## Drosophila melanogaster Cip4 (Cdc42-interacting protein 4, isoform B)

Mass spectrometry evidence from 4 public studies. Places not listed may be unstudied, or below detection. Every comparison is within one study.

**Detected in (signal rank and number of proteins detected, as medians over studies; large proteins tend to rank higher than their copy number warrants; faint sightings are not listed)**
* prepupa  rank 850 of 6900 (1 study)
* larva  rank 1600 of 5100 (2 studies, 1200 to 1900)
* testis  rank 3300 of 5700 (1 study)
* S2R+ cells  rank 3000 of 4200 (1 study)

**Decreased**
* Drosophila S2R+ cells; Fl(2)d knockdown vs lacZ control knockdown: 2× (n=4)
* Drosophila S2R+ cells; Virilizer knockdown vs lacZ control knockdown: 1.8× (n=4)